**LOC100804943 (Short-chain dehydrogenase/reductase) in Glycine max**

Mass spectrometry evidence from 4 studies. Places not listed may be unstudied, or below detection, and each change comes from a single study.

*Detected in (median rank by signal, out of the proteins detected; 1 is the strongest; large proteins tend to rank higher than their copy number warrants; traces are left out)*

leaf	#670 of 4000 (2 studies, 380 to 970)
seed	#680 of 3500 (1 study)
alternative protein food	#790 of 4300 (1 study)
leaf (Glycine max with Tetranychus urticae)	#550 of 840 (1 study)